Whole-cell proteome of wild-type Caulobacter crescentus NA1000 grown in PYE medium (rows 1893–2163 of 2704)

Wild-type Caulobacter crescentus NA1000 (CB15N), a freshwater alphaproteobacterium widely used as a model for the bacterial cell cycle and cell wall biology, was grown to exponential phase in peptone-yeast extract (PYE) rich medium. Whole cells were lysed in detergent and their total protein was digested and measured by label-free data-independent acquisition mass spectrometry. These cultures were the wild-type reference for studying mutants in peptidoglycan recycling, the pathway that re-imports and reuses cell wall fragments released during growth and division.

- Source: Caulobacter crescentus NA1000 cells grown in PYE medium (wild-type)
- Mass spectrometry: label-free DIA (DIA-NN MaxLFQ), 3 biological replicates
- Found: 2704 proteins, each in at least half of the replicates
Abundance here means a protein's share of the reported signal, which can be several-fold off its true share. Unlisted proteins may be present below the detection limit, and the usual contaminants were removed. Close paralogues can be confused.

1893. Bifunctional NAD(P)H-hydrate repair enzyme (nnrE) [A0A0H3C9N6]: 42 ppm
1894. Uncharacterized protein (CCNA_02672) [A0A0H3CB48]: 42 ppm
1895. Ribosomal RNA large subunit methyltransferase H (rlmH) [A0A0H3CDD6]: 42 ppm
1896. Chemotaxis motA protein (motA) [A0A0H3C5K4]: 42 ppm
1897. Glutaminase (glsA) [B8GYE8]: 42 ppm
1898. Tryptophan 2,3-dioxygenase (kynA) [A0A0H3CAG0]: 42 ppm
1899. Nucleoside 2-deoxyribosyltransferase (CCNA_02201) [A0A0H3CBF8]: 41 ppm
1900. FecR family protein (CCNA_01033) [A0A0H3C762]: 41 ppm
1901. Alpha/beta hydrolase family protein (CCNA_00901) [A0A0H3C6S1]: 41 ppm
1902. Lysophospholipase L2 (CCNA_02336) [A0A0H3CAE8]: 41 ppm
1903. Methyltransferase (CCNA_02339) [A0A0H3C9K3]: 41 ppm
1904. Penicillin-insensitive transglycosylase (pbpC) [A0A0H3CES2]: 41 ppm
1905. Protein NO VEIN C-terminal domain-containing protein (CCNA_01081) [A0A0H3C6F8]: 41 ppm
1906. UDP-glucose 6-dehydrogenase (CCNA_02465) [A0A0H3C9U8]: 41 ppm
1907. N-acetylglucosamine-6-phosphate deacetylase (CCNA_00452) [A0A0H3C4P8]: 41 ppm
1908. HipA-related phosphatidylinositol 3/4-kinase (CCNA_02821) [A0A0H3CA27]: 41 ppm
1909. Articulin (CCNA_00711) [A0A0H3C5D9]: 41 ppm
1910. Sulfotransferase family protein (CCNA_01156) [A0A0H3C5R1]: 41 ppm
1911. Tetratricopeptide repeat protein (CCNA_00415) [A0A0H3C4J4]: 41 ppm
1912. Molybdopterin converting factor, small subunit (moaD) [A0A0H3C533]: 41 ppm
1913. Urea carboxylase-associated protein 2 (CCNA_01903) [A0A0H3C8G8]: 41 ppm
1914. Transcriptional repressor NrdR (nrdR) [B8H533]: 41 ppm
1915. Acyl esterase protein (CCNA_00989) [A0A0H3C6W3]: 40 ppm
1916. Transcriptional regulator CztR (cztR) [A0A0H3CDL3]: 40 ppm
1917. Conserved hypothetical membrane protein (CCNA_03532) [A0A0H3CDJ6]: 40 ppm
1918. Protoporphyrinogen oxidase (CCNA_01157) [A0A0H3C6L7]: 40 ppm
1919. PadR-family transcriptional regulator (CCNA_03287) [A0A0H3CCX3]: 40 ppm
1920. HTH cro/C1-type domain-containing protein (CCNA_02859) [A0A0H3CAW1]: 40 ppm
1921. TIGR02301 family protein (CCNA_03486) [A0A0H3CF25]: 40 ppm
1922. Alpha/beta hydrolase family protein (CCNA_03409) [A0A0H3CD12]: 40 ppm
1923. Thioesterase superfamily protein (CCNA_02169) [A0A0H3CA05]: 40 ppm
1924. Uncharacterized protein (CCNA_02377) [A0A0H3CAB0]: 40 ppm
1925. L,D-transpeptidase LdtX (ldtX) [A0A0H3CG77]: 40 ppm
1926. Methyl-accepting chemotaxis protein (CCNA_00538) [A0A0H3C5P6]: 40 ppm
1927. Short chain dehydrogenase (CCNA_03799) [A0A0H3CG21]: 40 ppm
1928. CHASE2 membrane receptor (CCNA_00635) [A0A0H3C5X1]: 40 ppm
1929. Heme exporter protein D (CCNA_03787) [A0A0H3CE33]: 40 ppm
1930. Peptidyl-prolyl cis-trans isomerase (CCNA_01398) [A0A0H3C6F6]: 40 ppm
1931. Formamidopyrimidine-DNA glycosylase (mutM) [B8GVY4]: 39 ppm
1932. GntR family transcriptional regulator (CCNA_00928) [A0A0H3C4Y8]: 39 ppm
1933. PurR-family transcriptional regulator (CCNA_00609) [A0A0H3C549]: 39 ppm
1934. Carboxymethylenebutenolidase (CCNA_02443) [A0A0H3C9S8]: 39 ppm
1935. NADH-quinone oxidoreductase subunit N (nuoN) [A0A0H3CAW8]: 39 ppm
1936. Glycosyltransferase (CCNA_01104) [A0A0H3C8N1]: 39 ppm
1937. Polyphosphate kinase (ppk2) [A0A0H3CBT8]: 39 ppm
1938. DUF2171 domain-containing protein (CCNA_01601) [A0A0H3C7U6]: 39 ppm
1939. Cytochrome c oxidase assembly protein CtaG (ctaG) [A0A0H3CBS6]: 39 ppm
1940. Glucose/fructose transport protein (CCNA_00857) [A0A0H3C6H3]: 39 ppm
1941. NAD-dependent oxidoreductase (CCNA_01702) [A0A0H3C8L5]: 39 ppm
1942. GumN superfamily protein (CCNA_00734) [A0A0H3C655]: 39 ppm
1943. GntR-family transcriptional regulator (CCNA_00454) [A0A0H3C5X5]: 39 ppm
1944. Carboxypeptidase S (CCNA_00773) [A0A0H3C6J6]: 39 ppm
1945. Chromosome segregation and condensation protein B scpB (scpB) [A0A0H3C850]: 38 ppm
1946. GntR-family transcriptional regulator (CCNA_01037) [A0A0H3C702]: 38 ppm
1947. UDP-glucose 4-epimerase (CCNA_02466) [A0A0H3CAI7]: 38 ppm
1948. Cell development regulator SpmY (spmY) [A0A0H3C7R4]: 38 ppm
1949. Lysyl-tRNA synthetase (CCNA_00757) [A0A0H3C7Q6]: 38 ppm
1950. Xylose isomerase family protein (CCNA_01701) [A0A0H3C817]: 38 ppm
1951. JmjC domain-containing protein (CCNA_02359) [A0A0H3CBW1]: 38 ppm
1952. Phosphoglycerate mutase family (CCNA_00509) [A0A0H3C4V1]: 38 ppm
1953. Alpha/beta hydrolase family protein (CCNA_02313) [A0A0H3CAD2]: 38 ppm
1954. DUF1131 domain-containing protein (CCNA_00058) [A0A0H3C558]: 38 ppm
1955. Uncharacterized protein (CCNA_00906) [A0A0H3C6S5]: 38 ppm
1956. EcsC family protein (CCNA_01786) [A0A0H3CAB3]: 38 ppm
1957. Large ribosomal subunit protein bL35 (rpmI) [B8H309]: 38 ppm
1958. M23 family peptidoglycan-specific endopeptidase LdpB (ldpB) [A0A0H3CAE5]: 38 ppm
1959. ABC transporter ATP-binding protein (CCNA_03483) [A0A0H3CCD9]: 38 ppm
1960. Zinc-finger protein (CCNA_03512) [A0A0H3CDH3]: 38 ppm
1961. Uncharacterized protein (CCNA_03014) [A0A0H3CB71]: 38 ppm
1962. SURF1-like protein (surF1) [A0A0H3CD96]: 38 ppm
1963. Flagellar assembly regulator FliX (fliX) [A0A0H3CCP3]: 38 ppm
1964. Glycerophosphotransferase-related protein (CCNA_01225) [A0A0H3C7F6]: 38 ppm
1965. Beta alanine-pyruvate transaminase (CCNA_03245) [A0A0H3CCP2]: 38 ppm
1966. Putative cytosolic protein (CCNA_01219) [A0A0H3C6T2]: 38 ppm
1967. LemA protein (CCNA_03568) [A0A0H3CDF3]: 38 ppm
1968. Alpha/beta family hydrolase (CCNA_00345) [A0A0H3C6K7]: 38 ppm
1969. Capsular polysaccharide biosynthesis protein (CCNA_01924) [A0A0H3C935]: 38 ppm
1970. Histidine phosphotransferase ShpA (shpA) [A0A0H3C8T5]: 37 ppm
1971. Protein-glutamine gamma-glutamyltransferase-like C-terminal domain-containing protein (CCNA_03887) [A0A0H3IA71]: 37 ppm
1972. Glyoxalase family protein (CCNA_02226) [A0A0H3CA53]: 37 ppm
1973. HTH tetR-type domain-containing protein (CCNA_00529) [A0A0H3C4W5]: 37 ppm
1974. Zinc metallohydrolase, glyoxalase II family (CCNA_00399) [A0A0H3C3I8]: 37 ppm
1975. Aspartate kinase (CCNA_01928) [A0A0H3C8J6]: 37 ppm
1976. RDD family membrane protein (CCNA_00604) [A0A0H3C5U9]: 37 ppm
1977. MuttS related protein (CCNA_03855) [A0A0H3CCN6]: 37 ppm
1978. 3-ketoacyl-CoA thiolase (CCNA_00820) [A0A0H3C6D4]: 37 ppm
1979. ABC transporter ATP-binding protein (CCNA_02404) [A0A0H3C8Z9]: 37 ppm
1980. tRNA dimethylallyltransferase (miaA) [B8GXU1]: 37 ppm
1981. 3-demethoxyubiquinol 3-hydroxylase (coq7) [A0A0H3C8N7]: 36 ppm
1982. Two-component response regulator (CCNA_03434) [A0A0H3CD95]: 36 ppm
1983. Tetratricopeptide repeat-containing 2OG-Fe(II) oxygenase (CCNA_02909) [A0A0H3CAZ9]: 36 ppm
1984. Chitooligosaccharide deacetylase (CCNA_01180) [A0A0H3C7H9]: 36 ppm
1985. Proline iminopeptidase (CCNA_01285) [A0A0H3C7R9]: 36 ppm
1986. Histidine kinase (CCNA_01777) [A0A0H3C7D7]: 36 ppm
1987. RNA pyrophosphohydrolase (rppH) [B8H5H3]: 36 ppm
1988. Type II secretion system core protein G (CCNA_00175) [A0A0H3C653]: 36 ppm
1989. Quinone oxidoreductase (CCNA_01640) [A0A0H3C737]: 36 ppm
1990. GntR-family transcriptional regulator (CCNA_02744) [A0A0H3CAL5]: 36 ppm
1991. Beta-lactamase family protein (CCNA_03743) [A0A0H3CD04]: 36 ppm
1992. 3-ketoacyl-(Acyl-carrier-protein) reductase (CCNA_02738) [A0A0H3C9W0]: 36 ppm
1993. Glycosyl hydrolase (CCNA_02102) [A0A0H3C8Z0]: 36 ppm
1994. Type II secretion pathway protein D (pulD) [A0A0H3C3Y1]: 36 ppm
1995. MerR-family transcriptional regulator (CCNA_02822) [A0A0H3CAT0]: 36 ppm
1996. Two-component sensor histidine kinase (CCNA_01207) [A0A0H3C5Y9]: 36 ppm
1997. ATP-dependent helicase, dinG family (CCNA_02118) [A0A0H3C881]: 36 ppm
1998. Phosphoserine phosphatase (CCNA_03141) [A0A0H3CE17]: 36 ppm
1999. Methyltransferase (CCNA_00558) [A0A0H3C502]: 36 ppm
2000. 11-cis retinol dehydrogenase (CCNA_02954) [A0A0H3CB30]: 35 ppm
2001. FepC-type transporter protein (CCNA_01251) [A0A0H3C7H8]: 35 ppm
2002. Two component sensor histidine kinase (CCNA_01755) [A0A0H3CA83]: 35 ppm
2003. Quinone oxidoreductase (CCNA_00095) [A0A0H3C4H1]: 35 ppm
2004. Glutamate-1-semialdehyde 2,1-aminomutase (CCNA_03241) [A0A0H3CCT4]: 35 ppm
2005. NagC-family transcriptional regulator (CCNA_01870) [A0A0H3C8D7]: 35 ppm
2006. HipB-family transcriptional regulator (CCNA_02157) [A0A0H3C9Z6]: 35 ppm
2007. NAD-dependent formate dehydrogenase alpha subunit (CCNA_01301) [A0A0H3C930]: 35 ppm
2008. Type IV secretory pathway, VirB10 channel protein (CCNA_02504) [A0A0H3C993]: 35 ppm
2009. Flagellar biosynthesis protein FlhA (flhA) [A0A0H3C6S4]: 35 ppm
2010. DUF2063 domain-containing protein (CCNA_02999) [A0A0H3CBZ9]: 35 ppm
2011. Beta-glucosidase/beta-xylosidase (CCNA_03149) [A0A0H3CBJ4]: 35 ppm
2012. MobA-like NTP transferase domain protein (CCNA_01211) [A0A0H3C7K8]: 35 ppm
2013. DUF1178 domain-containing protein (CCNA_00870) [A0A0H3C6Q1]: 35 ppm
2014. Alpha/beta hydrolase superfamily protein (CCNA_00360) [A0A0H3C6M5]: 35 ppm
2015. Secreted protein (CCNA_00391) [A0A0H3C573]: 35 ppm
2016. Molybdenum cofactor biosynthesis protein B (moaB) [A0A0H3C3L0]: 35 ppm
2017. Cytochrome cbb3 oxidase, cytochrome c subunit ccoO (ccoO) [A0A0H3C6N3]: 35 ppm
2018. RNA polymerase EcfG family sigma factor sigT (sigT) [A0A0H3CDS0]: 35 ppm
2019. Glucosamine-6-phosphate deaminase (CCNA_00453) [A0A0H3C5F8]: 35 ppm
2020. Conserved hypothetical cytosolic protein (CCNA_00524) [A0A0H3C5N5]: 35 ppm
2021. Phosphohistidine phosphatase SixA (sixA) [A0A0H3C5R5]: 34 ppm
2022. Tetratricopeptide repeat family protein (CCNA_00637) [A0A0H3C7F7]: 34 ppm
2023. Aspartate aminotransferase (CCNA_00775) [A0A0H3C4K9]: 34 ppm
2024. Putative aerobic-type carbon monoxide dehydrogenase, small subunit CoxS (CCNA_00022) [A0A0H3C536]: 34 ppm
2025. Glucoamylase (CCNA_02365) [A0A0H3C8W2]: 34 ppm
2026. CBS domain containing protein (CCNA_02709) [A0A0H3CBA0]: 34 ppm
2027. Uncharacterized protein (CCNA_01861) [A0A0H3C9A4]: 34 ppm
2028. Enoyl-CoA hydratase (CCNA_00996) [A0A0H3C8D1]: 34 ppm
2029. Apolipoprotein N-acyltransferase (lnt) [A0A0H3C3N0]: 34 ppm
2030. Short chain dehydrogenase (CCNA_02422) [A0A0H3CAL7]: 34 ppm
2031. Putative periplasmic protein (CCNA_03156) [A0A0H3CCI1]: 34 ppm
2032. Pyrazinamidase/nicotinamidase (CCNA_01228) [A0A0H3C612]: 34 ppm
2033. GumN superfamily protein (CCNA_03815) [A0A0H3CEF6]: 34 ppm
2034. Beta-lactamase family protein (CCNA_01639) [A0A0H3C9X4]: 34 ppm
2035. Tryptophan halogenase (CCNA_02897) [A0A0H3CDD3]: 34 ppm
2036. ABC transporter permease protein (CCNA_02750) [A0A0H3CBD2]: 34 ppm
2037. HTH XRE-family transcriptional regulator (CCNA_03612) [A0A0H3CFF1]: 34 ppm
2038. Heme chaperone HemW (CCNA_00144) [A0A0H3C631]: 33 ppm
2039. AraC-family transcriptional regulator (CCNA_02611) [A0A0H3CCK2]: 33 ppm
2040. Putative periplasmic protein (CCNA_00023) [A0A0H3C5S3]: 33 ppm
2041. Glycosyltransferase (CCNA_03277) [A0A0H3CEG8]: 33 ppm
2042. Erythromycin esterase family protein (CCNA_00910) [A0A0H3C6M4]: 33 ppm
2043. Cation/multidrug efflux pump acrB4 (acrB4) [A0A0H3C9A9]: 33 ppm
2044. Phosphate starvation-inducible protein PhoH (CCNA_02727) [A0A0H3C9V0]: 33 ppm
2045. LexA-related transcriptional repressor (CCNA_00080) [A0A0H3C567]: 33 ppm
2046. Nitropropane dioxygenase/trans-enoyl-CoA reductase family (CCNA_03085) [A0A0H3CC85]: 33 ppm
2047. 3-hydroxyacyl-[acyl-carrier-protein] dehydratase FabZ (fabZ) [B8GWR2]: 33 ppm
2048. Glyoxalase/bleomycin resistance protein, dioxygenase superfamily (CCNA_02988) [A0A0H3CC16]: 33 ppm
2049. Methyltransferase (CCNA_01748) [A0A0H3C8W5]: 33 ppm
2050. Uncharacterized protein (CCNA_03063) [A0A0H3CAN2]: 33 ppm
2051. SWIM zinc finger family protein (CCNA_03596) [A0A0H3CC00]: 33 ppm
2052. Two-component response regulator (CCNA_01362) [A0A0H3C740]: 33 ppm
2053. Short chain dehydrogenase (CCNA_01345) [A0A0H3C943]: 33 ppm
2054. Triphosphate tunnel metalloenzyme family protein (CCNA_03637) [A0A0H3CDM4]: 33 ppm
2055. HEAT repeat domain-containing protein (CCNA_02636) [A0A0H3CB19]: 33 ppm
2056. TetR-family transcriptional regulator (CCNA_02287) [A0A0H3CA16]: 33 ppm
2057. CDP-diacylglycerol--glycerol-3-phosphate 3-phosphatidyltransferase (CCNA_03002) [A0A0H3CAH8]: 33 ppm
2058. Methyltransferase (CCNA_01978) [A0A0H3C980]: 33 ppm
2059. Xylan alpha-1,2-glucuronidase (CCNA_02902) [A0A0H3CDD7]: 33 ppm
2060. Lipoprotein (CCNA_01657) [A0A0H3C8L9]: 33 ppm
2061. DUF2332 domain-containing protein (CCNA_03246) [A0A0H3CCU0]: 32 ppm
2062. Conserved hypothetical membrane protein (CCNA_03059) [A0A0H3CBA6]: 32 ppm
2063. DUF1080 domain-containing protein (CCNA_01705) [A0A0H3C779]: 32 ppm
2064. Heavy metal translocating P-type ATPase (CCNA_02811) [A0A0H3CA19]: 32 ppm
2065. PAS-family GGDEF/EAL protein (CCNA_00692) [A0A0H3C5D0]: 32 ppm
2066. Potassium channel protein (CCNA_01688) [A0A0H3CA15]: 32 ppm
2067. Phosphatidylinositol-specific phospholipase C1-like protein (CCNA_03020) [A0A0H3CC17]: 32 ppm
2068. Large-conductance mechanosensitive channel (mscL) [B8H6A4]: 32 ppm
2069. D-alanyl-D-alanine dipeptidase (ddpX) [A0A0H3C9L6]: 32 ppm
2070. PF03932 family protein CutC (cutC) [B8GZC1]: 32 ppm
2071. Magnesium transporter MgtE (CCNA_02256) [A0A0H3CA80]: 32 ppm
2072. Haloalkane dehalogenase (dhmA) [B8H3S9]: 32 ppm
2073. NAD(P)H-quinone reductase (CCNA_00205) [A0A0H3C4P7]: 32 ppm
2074. GntR-family transcriptional regulator (CCNA_01487) [A0A0H3C875]: 32 ppm
2075. Replication-associated recombination protein A (CCNA_01342) [A0A0H3C719]: 32 ppm
2076. Pyridoxamine 5'-phosphate oxidase family protein (CCNA_02660) [A0A0H3CAB9]: 32 ppm
2077. Protein ApaG (apaG) [A0A0H3CA57]: 32 ppm
2078. Glutaminyl-peptide cyclotransferase (CCNA_02733) [A0A0H3CAK7]: 32 ppm
2079. DUF1674 domain-containing protein (CCNA_00102) [A0A0H3C5Z3]: 32 ppm
2080. CpxP-related protein (CCNA_02835) [A0A0H3CD80]: 32 ppm
2081. TonB-dependent receptor (CCNA_00573) [A0A0H3C423]: 32 ppm
2082. TonB-dependent receptor (CCNA_01047) [A0A0H3C715]: 32 ppm
2083. Flagellar basal-body rod protein FlgG (flgG) [A0A0H3C944]: 32 ppm
2084. Uncharacterized protein (CCNA_02836) [A0A0H3CA41]: 32 ppm
2085. Histidine kinase (shkA) [A0A0H3C5A3]: 31 ppm
2086. 1-acyl-sn-glycerol-3-phosphate acyltransferase (CCNA_01932) [A0A0H3C7S4]: 31 ppm
2087. Histidine kinase (CCNA_02853) [A0A0H3CAV5]: 31 ppm
2088. RNA polymerase sigma-54 factor (CCNA_03713) [A0A0H3CCA2]: 31 ppm
2089. DnaJ domain protein (CCNA_03105) [A0A0H3CDY5]: 31 ppm
2090. Putative pentapeptide repeat protein (CCNA_00624) [A0A0H3C568]: 31 ppm
2091. Phospholipase C (CCNA_03126) [A0A0H3CCF7]: 31 ppm
2092. YcxB-like membrane protein (CCNA_00040) [A0A0H3C547]: 31 ppm
2093. Phosphate transport system permease protein PstA (pstA) [A0A0H3C480]: 31 ppm
2094. PAS-family sensor histidine kinase (CCNA_00879) [A0A0H3C6I8]: 31 ppm
2095. Taurine transport system permease protein tauC (tauC) [A0A0H3CAJ5]: 31 ppm
2096. Conserved hypothetical membrane protein (CCNA_00707) [A0A0H3C6E7]: 31 ppm
2097. Colicin V production protein CvpA (CCNA_01731) [A0A0H3CA62]: 31 ppm
2098. FixC-family flavoprotein dehydrogenase (CCNA_00590) [A0A0H3C793]: 31 ppm
2099. Short chain dehydrogenase (CCNA_01885) [A0A0H3CAJ4]: 31 ppm
2100. 23S rRNA methyltransferase (CCNA_02399) [A0A0H3C8Z3]: 31 ppm
2101. Arsenic resistance protein arsH (CCNA_01574) [A0A0H3C6Z4]: 31 ppm
2102. Endonuclease (CCNA_00579) [A0A0H3C426]: 31 ppm
2103. Oxoglutarate semialdehyde dehydrogenase (CCNA_02881) [A0A0H3CBS0]: 31 ppm
2104. Rieske (2Fe-2S) domain protein (CCNA_00066) [A0A0H3C2M9]: 31 ppm
2105. Transposase (CCNA_00548) [A0A0H3CAT5]: 30 ppm
2106. YjgP/YjgQ family membrane permease (CCNA_01214) [A0A0H3C6S8]: 30 ppm
2107. 3'-phosphoadenosine 5'-phosphosulfate sulfotransferase (cysH) [A0A0H3C7B1]: 30 ppm
2108. DNA methyltransferase CcrM (ccrMIM) [B8GZ33]: 30 ppm
2109. Acyl-CoA dehydrogenase (CCNA_02128) [A0A0H3CB66]: 30 ppm
2110. Cytokinin riboside 5'-monophosphate phosphoribohydrolase (CCNA_00853) [A0A0H3C6P1]: 30 ppm
2111. Acetyltransferase (CCNA_03370) [A0A0H3CBE9]: 30 ppm
2112. Flagellin (flgL) [A0A0H3C873]: 30 ppm
2113. Chemotaxis protein methyltransferase (CCNA_03586) [A0A0H3CBZ1]: 30 ppm
2114. Acyl-CoA synthetase (CCNA_01017) [A0A0H3C6Y6]: 30 ppm
2115. FecR family protein (CCNA_02791) [A0A0H3CBH1]: 30 ppm
2116. DUF1801 domain-containing protein (CCNA_03530) [A0A0H3CCH3]: 30 ppm
2117. MmcQ/YjbR family DNA-binding protein (CCNA_03423) [A0A0H3CBJ8]: 30 ppm
2118. Acyl-CoA dehydrogenase, short-chain specific (CCNA_02129) [A0A0H3C889]: 30 ppm
2119. Transposase (CCNA_00661) [A0A0H3C6B3]: 30 ppm
2120. MarR-family transcriptional regulator (CCNA_01913) [A0A0H3C8H9]: 30 ppm
2121. ABC transporter permease protein (CCNA_02403) [A0A0H3CC01]: 30 ppm
2122. Leucine-responsive regulatory family protein PutR (putR) [A0A0H3C6G2]: 30 ppm
2123. Histidine kinase (CCNA_02967) [A0A0H3CBZ2]: 30 ppm
2124. Hybrid CAP effector domain/patatin phospholipase protein (CCNA_02253) [A0A0H3C8L6]: 30 ppm
2125. LAO/AO transport system kinase (CCNA_02568) [A0A0H3C9F3]: 30 ppm
2126. Type IV secretory pathway, VirB9 channel protein (CCNA_02503) [A0A0H3CCA3]: 29 ppm
2127. Alkaline phosphatase (CCNA_01636) [A0A0H3C7W8]: 29 ppm
2128. Aspartate/glutamate leucyltransferase (bpt) [B8GVD8]: 29 ppm
2129. Corrinoid adenosyltransferase (CCNA_00766) [A0A0H3C685]: 29 ppm
2130. Antitoxin protein parD2 (parD2) [A0A0H3C6H5]: 29 ppm
2131. Endo-beta-mannanase (CCNA_00843) [A0A0H3C6N2]: 29 ppm
2132. Aldose 1-epimerase (CCNA_01485) [A0A0H3C7G5]: 29 ppm
2133. ABC-transporter substrate binding protein (CCNA_01249) [A0A0H3C630]: 29 ppm
2134. O-antigen membrane transport protein (CCNA_01224) [A0A0H3C6T7]: 29 ppm
2135. Epoxide hydrolase (CCNA_01287) [A0A0H3C661]: 29 ppm
2136. Chitooligosaccharide deacetylase (hfsH) [A0A0H3C9Z1]: 29 ppm
2137. DUF2975 domain-containing protein (CCNA_03380) [A0A0H3CBG0]: 29 ppm
2138. Uncharacterized protein (CCNA_00877) [A0A0H3C4U2]: 29 ppm
2139. Acetyltransferase (CCNA_02731) [A0A0H3CCY3]: 29 ppm
2140. Lysophospholipase L2 (CCNA_01808) [A0A0H3C897]: 29 ppm
2141. Uracil DNA glycosylase superfamily protein (CCNA_02166) [A0A0H3C961]: 29 ppm
2142. Histidine kinase (CCNA_00760) [A0A0H3C5H6]: 29 ppm
2143. TVP38/TMEM64 family membrane protein (CCNA_00563) [A0A0H3C414]: 29 ppm
2144. Sulfate adenylyltransferase subunit 2 (cysD) [A0A0H3C6X6]: 29 ppm
2145. Cyclohexanone monooxygenase (CCNA_02652) [A0A0H3CB53]: 29 ppm
2146. DNA polymerase III, delta subunit (CCNA_03867) [A0A0H3CCP5]: 29 ppm
2147. Regulatory protein flaY (flaY) [A0A0H3C6U4]: 29 ppm
2148. Enoyl-CoA hydratase/isomerase (CCNA_03180) [A0A0H3CBM9]: 29 ppm
2149. DUF465 domain-containing protein (CCNA_03400) [A0A0H3CD62]: 29 ppm
2150. Cytochrome c domain membrane protein (CCNA_02690) [A0A0H3C9R9]: 28 ppm
2151. Alpha-glucosidase (CCNA_02368) [A0A0H3CAH1]: 28 ppm
2152. Biofilm formation and stress response factor BsmA (CCNA_03153) [A0A0H3CAW2]: 28 ppm
2153. Outer membrane protein (CCNA_03669) [A0A0H3CC64]: 28 ppm
2154. Uncharacterized protein (CCNA_00111) [A0A0H3C3T1]: 28 ppm
2155. Uncharacterized protein (CCNA_03005) [A0A0H3CC33]: 28 ppm
2156. ABM family monooxygenase (CCNA_02216) [A0A0H3CA45]: 28 ppm
2157. GTP 3',8-cyclase (moaA) [A0A0H3C5R8]: 28 ppm
2158. Lysophospholipid acyltransferase (CCNA_00306) [A0A0H3C491]: 28 ppm
2159. 4-hydroxythreonine-4-phosphate dehydrogenase (pdxA) [A0A0H3C8R1]: 28 ppm
2160. Zn-dependent hydrolase, glyoxalase II family (CCNA_02959) [A0A0H3CAE6]: 28 ppm
2161. Aspartyl protease (CCNA_03098) [A0A0H3CDY0]: 28 ppm
2162. Glutamine amidotransferase, class I (CCNA_03234) [A0A0H3CCN4]: 28 ppm
2163. PAS-family motility and cell cycle regulatory protein MopJ (mopJ) [A0A0H3C6X2]: 28 ppm